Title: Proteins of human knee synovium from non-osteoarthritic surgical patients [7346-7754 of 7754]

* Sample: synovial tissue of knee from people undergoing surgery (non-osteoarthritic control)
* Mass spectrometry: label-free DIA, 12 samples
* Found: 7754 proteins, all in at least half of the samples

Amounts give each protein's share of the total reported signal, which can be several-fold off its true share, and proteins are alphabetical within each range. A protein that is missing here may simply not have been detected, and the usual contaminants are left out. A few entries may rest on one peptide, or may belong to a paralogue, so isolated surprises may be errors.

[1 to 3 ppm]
AGAP2 (Arf-GAP with GTPase, ANK repeat and PH domain-containing protein 2); AIRIM (AFG2-interacting ribosome maturation factor); AKAP7 (A-kinase anchor protein 7 isoform gamma); AMOTL2 (Angiomotin-like protein 2); ANAPC16 (Anaphase-promoting complex subunit 16); ARHGEF37 (Rho guanine nucleotide exchange factor 37); ARID4A (AT-rich interactive domain-containing protein 4A); ATAT1 (Alpha-tubulin N-acetyltransferase 1); ATG12 (Ubiquitin-like protein ATG12); B3GALNT1 (UDP-GalNAc:beta-1,3-N-acetylgalactosaminyltransferase 1); BAG4 (BAG family molecular chaperone regulator 4); BRD1 (Bromodomain-containing protein 1); BRD2 (Bromodomain-containing protein 2); C6orf136 (Uncharacterized protein C6orf136); C9orf72 (Guanine nucleotide exchange factor C9orf72); CABLES1 (CDK5 and ABL1 enzyme substrate 1); CARD6 (Caspase recruitment domain-containing protein 6); CCNL1 (Cyclin-L1).
CDH23 (Cadherin-23); CEP170B (Centrosomal protein of 170 kDa protein B); CFAP410 (Cilia- and flagella-associated protein 410); CHCHD1 (Small ribosomal subunit protein mS37); CIAO2B (Cytosolic iron-sulfur assembly component 2B); CLCN5 (H(+)/Cl(-) exchange transporter 5); CLK2 (Dual specificity protein kinase CLK2); CRPPA (D-ribitol-5-phosphate cytidylyltransferase); CTNNAL1 (Alpha-catulin); CUSTOS (Protein CUSTOS); CYB561A3 (Lysosomal membrane ascorbate-dependent ferrireductase CYB561A3); CYB5R4 (Cytochrome b5 reductase 4); DDX28 (Probable ATP-dependent RNA helicase DDX28); DDX59 (Probable ATP-dependent RNA helicase DDX59); DEPDC5 (GATOR1 complex protein DEPDC5); DHX58 (ATP-dependent RNA helicase DHX58); DNAJB5 (DnaJ homolog subfamily B member 5); DNTTIP1 (Deoxynucleotidyltransferase terminal-interacting protein 1).
DPY19L4 (Probable C-mannosyltransferase DPY19L4); EBAG9 (Receptor-binding cancer antigen expressed on SiSo cells); EDEM2 (ER degradation-enhancing alpha-mannosidase-like protein 2); EDNRA (Endothelin-1 receptor); ELF1 (ETS-related transcription factor Elf-1); EMC9 (ER membrane protein complex subunit 9); ENTPD5 (Nucleoside diphosphate phosphatase ENTPD5); EP300 (Histone acetyltransferase p300); ERAL1 (GTPase Era, mitochondrial); FAM151B (Protein FAM151B); FAR1 (Fatty acyl-CoA reductase 1); FAS (Tumor necrosis factor receptor superfamily member 6); FEM1B (Protein fem-1 homolog B); GAB2 (GRB2-associated-binding protein 2); GALNT4 (Polypeptide N-acetylgalactosaminyltransferase 4); GLCCI1 (Glucocorticoid-induced transcript 1 protein); GP6 (Platelet glycoprotein VI); GPATCH11 (G patch domain-containing protein 11).
GPR108 (Protein GPR108); GRAMD2B (GRAM domain-containing protein 2B); GTF2H3 (General transcription factor IIH subunit 3); GTF3C6 (General transcription factor 3C polypeptide 6); HERC1 (Probable E3 ubiquitin-protein ligase HERC1); HERC5 (E3 ISG15--protein ligase HERC5); HGF (Hepatocyte growth factor); HID1 (Protein HID1); HIF1AN (Hypoxia-inducible factor 1-alpha inhibitor); HIRA (Protein HIRA); HMG20B (SWI/SNF-related matrix-associated actin-dependent regulator of chromatin subfamily E member 1-related); IFI27L2 (Interferon alpha-inducible protein 27-like protein 2); IGHV1-69-2 (Immunoglobulin heavy variable 1-69-2); IL13RA1 (Interleukin-13 receptor subunit alpha-1); INHBC (Inhibin beta C chain); IP6K1 (Inositol hexakisphosphate kinase 1); ISCA1 (Iron-sulfur cluster assembly 1 homolog, mitochondrial); ISG20 (Interferon-stimulated gene 20 kDa protein).
ITPRIPL2 (Inositol 1,4,5-trisphosphate receptor-interacting protein-like 2); JOSD2 (Josephin-2); KBTBD2 (Kelch repeat and BTB domain-containing protein 2); KCTD9 (BTB/POZ domain-containing protein KCTD9); KXD1 (KxDL motif-containing protein 1); LARP6 (La-related protein 6); LMBR1 (Limb region 1 protein homolog); LONP2 (Lon protease homolog 2, peroxisomal); LRIG1 (Leucine-rich repeats and immunoglobulin-like domains protein 1); LRRC58 (Leucine-rich repeat-containing protein 58); LRRC8D (Volume-regulated anion channel subunit LRRC8D); LTV1 (Protein LTV1 homolog); LYSMD2 (LysM and putative peptidoglycan-binding domain-containing protein 2); MAP2K5 (Dual specificity mitogen-activated protein kinase kinase 5); MAPK1IP1L (MAPK-interacting and spindle-stabilizing protein-like); MBTPS1 (Membrane-bound transcription factor site-1 protease); MCAT (Malonyl-CoA-acyl carrier protein transacylase, mitochondrial); MCF2L (Guanine nucleotide exchange factor DBS).
MCL1 (Induced myeloid leukemia cell differentiation protein Mcl-1); MDFIC (MyoD family inhibitor domain-containing protein); MED21 (Mediator of RNA polymerase II transcription subunit 21); METTL2B (tRNA N(3)-cytidine methyltransferase METTL2B); MKLN1 (Muskelin); MRPL12 (Large ribosomal subunit protein bL12m); MRPS18C (Small ribosomal subunit protein bS18m); MSL1 (Male-specific lethal 1 homolog); MTRR (Methionine synthase reductase); MVB12B (Multivesicular body subunit 12B); NDN (Necdin); NHEJ1 (Non-homologous end-joining factor 1); NOVA2 (RNA-binding protein Nova-2); NYNRIN (Protein NYNRIN); OTUD1 (OTU domain-containing protein 1); PAXBP1 (PAX3- and PAX7-binding protein 1); PAXIP1 (PAX-interacting protein 1); PCMTD2 (Protein-L-isoaspartate O-methyltransferase domain-containing protein 2).
PCSK9 (Proprotein convertase subtilisin/kexin type 9); PDE8A (High affinity cAMP-specific and IBMX-insensitive 3',5'-cyclic phosphodiesterase 8A); PEX19 (Peroxisomal biogenesis factor 19); PFKFB3 (6-phosphofructo-2-kinase/fructose-2,6-bisphosphatase 3); PHACTR2 (Phosphatase and actin regulator 2); PHETA2 (Sesquipedalian-2); PIAS1 (E3 SUMO-protein ligase PIAS1); PIK3R2 (Phosphatidylinositol 3-kinase regulatory subunit beta); PKIG (cAMP-dependent protein kinase inhibitor gamma); PLEKHA3 (Pleckstrin homology domain-containing family A member 3); PLLP (Plasmolipin); PMF1 (Polyamine-modulated factor 1); POLR1G (DNA-directed RNA polymerase I subunit RPA34); POMT1 (Protein O-mannosyl-transferase 1); POP7 (Ribonuclease P protein subunit p20); PPP4R2 (Serine/threonine-protein phosphatase 4 regulatory subunit 2); PRKCE (Protein kinase C epsilon type); PRKN (E3 ubiquitin-protein ligase parkin).
PRKRIP1 (PRKR-interacting protein 1); RAB11FIP2 (Rab11 family-interacting protein 2); RAPGEF4 (Rap guanine nucleotide exchange factor 4); RBMX2 (RNA-binding motif protein, X-linked 2); RCAN1 (Calcipressin-1); RCCD1 (RCC1 domain-containing protein 1); RDH10 (Retinol dehydrogenase 10); RFXANK (DNA-binding protein RFXANK); RHBDD1 (Rhomboid-related protein 4); RIOK1 (Serine/threonine-protein kinase RIO1); RNF121 (E3 ubiquitin ligase RNF121); RNF146 (E3 ubiquitin-protein ligase RNF146); SBNO1 (Protein strawberry notch homolog 1); SELENON (Selenoprotein N); SETX (Probable helicase senataxin); SGTB (Small glutamine-rich tetratricopeptide repeat-containing protein beta); SIRT6 (NAD-dependent protein deacylase sirtuin-6); SLC2A9 (Solute carrier family 2, facilitated glucose transporter member 9).
SMAD1 (Mothers against decapentaplegic homolog 1); SMIM7 (Small integral membrane protein 7); SMPD2 (Sphingomyelin phosphodiesterase 2); SMUG1 (Single-strand selective monofunctional uracil DNA glycosylase); SNX19 (Sorting nexin-19); SPIRE1 (Protein spire homolog 1); SYNRG (Synergin gamma); TAB3 (TGF-beta-activated kinase 1 and MAP3K7-binding protein 3); TADA3 (Transcriptional adapter 3); TAF9 (Transcription initiation factor TFIID subunit 9); TAOK2 (Serine/threonine-protein kinase TAO2); TASP1 (Threonine aspartase 1); TBC1D10C (Carabin); TCTN1 (Tectonic-1); TDRD3 (Tudor domain-containing protein 3); TENM3 (Teneurin-3); TFB1M (Dimethyladenosine transferase 1, mitochondrial); TLK1 (Serine/threonine-protein kinase tousled-like 1).
TLNRD1 (Talin rod domain-containing protein 1); TNIP1 (TNFAIP3-interacting protein 1); TNRC6B (Trinucleotide repeat-containing gene 6B protein); TOE1 (Target of EGR1 protein 1); TRAF3 (TNF receptor-associated factor 3); TRAF3IP2 (E3 ubiquitin ligase TRAF3IP2); TRIM68 (E3 ubiquitin-protein ligase TRIM68); TSPYL5 (Testis-specific Y-encoded-like protein 5); TTPAL (Alpha-tocopherol transfer protein-like); TUT4 (Terminal uridylyltransferase 4); TXNDC16 (Thioredoxin domain-containing protein 16); TYW1 (S-adenosyl-L-methionine-dependent tRNA 4-demethylwyosine synthase TYW1); UNG (Uracil-DNA glycosylase); USP3 (Ubiquitin carboxyl-terminal hydrolase 3); VHL (von Hippel-Lindau disease tumor suppressor); VMA22 (Vacuolar ATPase assembly protein VMA22); YTHDF1 (YTH domain-containing family protein 1); ZC3H12D (Probable ribonuclease ZC3H12D).
ZDHHC18 (Palmitoyltransferase ZDHHC18); ZGPAT (Zinc finger CCCH-type with G patch domain-containing protein); ZNF385A (Zinc finger protein 385A); ZYG11B (Protein zyg-11 homolog B).

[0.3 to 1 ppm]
ABCA3 (Phospholipid-transporting ATPase ABCA3); ABCG2 (Broad substrate specificity ATP-binding cassette transporter ABCG2); ACTR5 (Actin-related protein 5); ADGRG6 (Adhesion G-protein coupled receptor G6); AHDC1 (Transcription factor Gibbin); ALKBH7 (Alpha-ketoglutarate-dependent dioxygenase alkB homolog 7, mitochondrial); ANKZF1 (tRNA endonuclease ANKZF1); AP4E1 (AP-4 complex subunit epsilon-1); APBA3 (Amyloid-beta A4 precursor protein-binding family A member 3); APC (Adenomatous polyposis coli protein); APOF (Apolipoprotein F); ARHGAP15 (Rho GTPase-activating protein 15).
ARID2 (AT-rich interactive domain-containing protein 2); ART4 (Ecto-ADP-ribosyltransferase 4); ASB9 (Ankyrin repeat and SOCS box protein 9); ASXL2 (Putative Polycomb group protein ASXL2); ATP5MC1/ATP5MC2/ATP5MC3 (ATP synthase F(0) complex subunit C1, mitochondrial); BACH1 (Transcription regulator protein BACH1); BCL7B (B-cell CLL/lymphoma 7 protein family member B); BORCS8 (BLOC-1-related complex subunit 8); BRD8 (Bromodomain-containing protein 8); BRF1 (Transcription factor IIIB 90 kDa subunit); C1orf43 (Protein C1orf43); C5orf24 (UPF0461 protein C5orf24).
CACTIN (Splicing factor Cactin); CARNMT1 (Carnosine N-methyltransferase); CASP2 (Caspase-2); CCDC61 (Centrosomal protein CCDC61); CDK13 (Cyclin-dependent kinase 13); CDR2 (Cerebellar degeneration-related protein 2); CDR2L (Cerebellar degeneration-related protein 2-like); CEP89 (Centrosomal protein of 89 kDa); CERS5 (Ceramide synthase 5); CFLAR (CASP8 and FADD-like apoptosis regulator); CHCHD4 (Mitochondrial intermembrane space import and assembly protein 40); CHRDL1 (Chordin-like protein 1).
CHST7 (Carbohydrate sulfotransferase 7); CNNM4 (Metal transporter CNNM4); COPRS (Coordinator of PRMT5 and differentiation stimulator); CORO2A (Coronin-2A); CUL9 (Cullin-9); DCBLD2 (Discoidin, CUB and LCCL domain-containing protein 2); DCLK2 (Serine/threonine-protein kinase DCLK2); DCP1B (mRNA-decapping enzyme 1B); DDX10 (Probable ATP-dependent RNA helicase DDX10); DENND2A (DENN domain-containing protein 2A); DHX35 (Probable ATP-dependent RNA helicase DHX35); DNAJC30 (DnaJ homolog subfamily C member 30, mitochondrial).
DTX3 (Probable E3 ubiquitin-protein ligase DTX3); DVL1/DVL1P1 (Segment polarity protein dishevelled homolog DVL-1); E2F4 (Transcription factor E2F4); EHMT1 (Histone-lysine N-methyltransferase EHMT1); EIF2AK3 (Eukaryotic translation initiation factor 2-alpha kinase 3); ELF2 (ETS-related transcription factor Elf-2); ENSA (Alpha-endosulfine); ERCC1 (DNA excision repair protein ERCC-1); EXT1 (Exostosin-1); FAM185A (Protein FAM185A); FAM3A (Protein FAM3A); FBXL12 (F-box/LRR-repeat protein 12).
FBXO44 (F-box only protein 44); FGF11 (Fibroblast growth factor 11); FMO5 (Flavin-containing monooxygenase 5); FOSL2 (Fos-related antigen 2); FOXC1 (Forkhead box protein C1); FUOM (Fucose mutarotase); GAS2L1 (GAS2-like protein 1); GFER (FAD-linked sulfhydryl oxidase ALR); GPATCH8 (G patch domain-containing protein 8); GPRC5C (G-protein coupled receptor family C group 5 member C); GRB10 (Growth factor receptor-bound protein 10); GSTCD (Glutathione S-transferase C-terminal domain-containing protein).
GZMA (Granzyme A); HAUS4 (HAUS augmin-like complex subunit 4); HEPH (Hephaestin); HOXA10 (Homeobox protein Hox-A10); HPS4 (BLOC-3 complex member HPS4); IFNGR1 (Interferon gamma receptor 1); IFT20 (Intraflagellar transport protein 20 homolog); IGHMBP2 (DNA-binding protein SMUBP-2); ING1 (Inhibitor of growth protein 1); INO80E (INO80 complex subunit E); INPP5B (Type II inositol 1,4,5-trisphosphate 5-phosphatase); ITGA8 (Integrin alpha-8).
KCNK2 (Potassium channel subfamily K member 2); KCTD18 (BTB/POZ domain-containing protein KCTD18); KDM6A (Lysine-specific demethylase 6A); KIF7 (Kinesin-like protein KIF7); LARP4 (La-related protein 4); LZTS2 (Leucine zipper putative tumor suppressor 2); MAP4K1 (Mitogen-activated protein kinase kinase kinase kinase 1); MAP4K3 (Mitogen-activated protein kinase kinase kinase kinase 3); MAPDA (N6-Methyl-AMP deaminase); MARF1 (Meiosis regulator and mRNA stability factor 1); MEGF8 (Multiple epidermal growth factor-like domains protein 8); MET (Hepatocyte growth factor receptor).
MIB2 (E3 ubiquitin-protein ligase MIB2); MLX (Max-like protein X); MMP24OS (Protein MMP24OS); MRPL30 (Large ribosomal subunit protein uL30m); MRTFA (Myocardin-related transcription factor A); MTCL2 (Microtubule cross-linking factor 2); MTERF4 (Transcription termination factor 4, mitochondrial); MYCBP (c-Myc-binding protein); MYZAP (Myocardial zonula adherens protein); NAB1 (NGFI-A-binding protein 1); NDST1 (Bifunctional heparan sulfate N-deacetylase/N-sulfotransferase 1); NFATC2IP (NFATC2-interacting protein).
NFRKB (Nuclear factor related to kappa-B-binding protein); NFX1 (Transcriptional repressor NF-X1); NHS (Actin remodeling regulator NHS); NIPA2 (Magnesium transporter NIPA2); NKIRAS1 (NF-kappa-B inhibitor-interacting Ras-like protein 1); NME4 (Nucleoside diphosphate kinase, mitochondrial); NXT1 (NTF2-related export protein 1); OLFML2A (Olfactomedin-like protein 2A); ORC3 (Origin recognition complex subunit 3); PANK3 (Pantothenate kinase 3); PARD3B (Partitioning defective 3 homolog B); PARP16 (Protein mono-ADP-ribosyltransferase PARP16).
PCNX3 (Pecanex-like protein 3); PEX1 (Peroxisomal ATPase PEX1); PIAS2 (E3 SUMO-protein ligase PIAS2); PIPOX (Peroxisomal sarcosine oxidase); PLAU (Urokinase-type plasminogen activator); PLEKHG2 (Pleckstrin homology domain-containing family G member 2); PLEKHJ1 (Pleckstrin homology domain-containing family J member 1); PNPLA4 (Patatin-like phospholipase domain-containing protein 4); POLD4 (DNA polymerase delta subunit 4); POLR3F (DNA-directed RNA polymerase III subunit RPC6); PPM1H (Protein phosphatase 1H); PRICKLE2 (Prickle-like protein 2).
PSD4 (PH and SEC7 domain-containing protein 4); RAB5IF (GEL complex subunit OPTI); RBM4B (RNA-binding protein 4B); RBM7 (RNA-binding protein 7); RELB (Transcription factor RelB); RHOJ (Rho-related GTP-binding protein RhoJ); RIF1 (Telomere-associated protein RIF1); RIOK2 (Serine/threonine-protein kinase RIO2); RND3 (Rho-related GTP-binding protein RhoE); RNF11 (RING finger protein 11); RPP25L (Ribonuclease P protein subunit p25-like protein); RPS19BP1 (Active regulator of SIRT1).
RSBN1 (Lysine-specific demethylase 9); RSRC1 (Serine/Arginine-related protein 53); SAV1 (Protein salvador homolog 1); SAYSD1 (SAYSvFN domain-containing protein 1); SCD5 (Stearoyl-CoA desaturase 5); SENP1 (Sentrin-specific protease 1); SENP7 (Sentrin-specific protease 7); SENP8 (Sentrin-specific protease 8); SGMS1 (Phosphatidylcholine:ceramide cholinephosphotransferase 1); SH3BP5L (SH3 domain-binding protein 5-like); SIGLEC5 (Sialic acid-binding Ig-like lectin 5); SLC18A2 (Synaptic vesicular amine transporter).
SLC25A42 (Mitochondrial coenzyme A transporter SLC25A42); SLC38A2 (Sodium-coupled neutral amino acid symporter 2); SLC7A10 (Asc-type amino acid transporter 1); SNRNP27 (U4/U6.U5 small nuclear ribonucleoprotein 27 kDa protein); SP1 (Transcription factor Sp1); SPOCK1 (Testican-1); ST7 (Suppressor of tumorigenicity 7 protein); SUPT20H (Transcription factor SPT20 homolog); SYT15B (Synaptotagmin-15B); SYTL3 (Synaptotagmin-like protein 3); SZRD1 (SUZ RNA-binding domain-containing); TAF3 (Transcription initiation factor TFIID subunit 3).
TARBP2 (RISC-loading complex subunit TARBP2); TASOR2 (Protein TASOR 2); TAX1BP1 (Tax1-binding protein 1); TCF4 (Transcription factor 4); TENT4B (Terminal nucleotidyltransferase 4B); TERF1 (Telomeric repeat-binding factor 1); TIE1 (Tyrosine-protein kinase receptor Tie-1); TMCC3 (Transmembrane and coiled-coil domain protein 3); TMEM129 (E3 ubiquitin-protein ligase TM129); TMEM134 (Transmembrane protein 134); TMEM184B (Transmembrane protein 184B); TMEM47 (Transmembrane protein 47).
TMEM59 (Transmembrane protein 59); TMEM9 (Proton-transporting V-type ATPase complex assembly regulator TMEM9); TRAPPC14 (Trafficking protein particle complex subunit 14); TTC33 (Tetratricopeptide repeat protein 33); TTC8 (Tetratricopeptide repeat protein 8); TTF2 (Transcription termination factor 2); TUBGCP6 (Gamma-tubulin complex component 6); UBL7 (Ubiquitin-like protein 7); UCK2 (Uridine-cytidine kinase 2); ULK1 (Serine/threonine-protein kinase ULK1); USP35 (Ubiquitin carboxyl-terminal hydrolase 35); UTP23 (rRNA-processing protein UTP23 homolog).
VRK3 (Serine/threonine-protein kinase VRK3); WAC (WW domain-containing adapter protein with coiled-coil); WDSUB1 (WD repeat, SAM and U-box domain-containing protein 1); WIPF2 (WAS/WASL-interacting protein family member 2); WRN (Bifunctional 3'-5' exonuclease/ATP-dependent helicase WRN); YEATS2 (YEATS domain-containing protein 2); ZBTB45 (Zinc finger and BTB domain-containing protein 45); ZCCHC17 (Zinc finger CCHC domain-containing protein 17); ZDHHC13 (Palmitoyltransferase ZDHHC13); ZEB1 (Zinc finger E-box-binding homeobox 1); ZFC3H1 (Zinc finger C3H1 domain-containing protein); ZFP36L2 (mRNA decay activator protein ZFP36L2).
ZNF330 (Zinc finger protein 330); ZNF358 (Zinc finger protein 358); ZNF579 (Zinc finger protein 579); ZNF687 (Zinc finger protein 687); ZNF787 (Zinc finger protein 787).

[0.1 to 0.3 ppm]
ADCY5 (Adenylate cyclase type 5); EMSY (BRCA2-interacting transcriptional repressor EMSY); ERF (ETS domain-containing transcription factor ERF); FAHD2B (Oxaloacetate tautomerase FAHD2B, mitochondrial); KDM5C (Lysine-specific demethylase 5C); KTI12 (Protein KTI12 homolog); MAGI3 (Membrane-associated guanylate kinase, WW and PDZ domain-containing protein 3); NAA80 (N-alpha-acetyltransferase 80); PHACTR4 (Phosphatase and actin regulator 4); PLA2G6 (85/88 kDa calcium-independent phospholipase A2); PRR3 (Proline-rich protein 3); RASSF4 (Ras association domain-containing protein 4); TCF12 (Transcription factor 12); UBAP2 (Ubiquitin-associated protein 2); WWC3 (Protein WWC3); ZBTB33 (Transcriptional regulator Kaiso).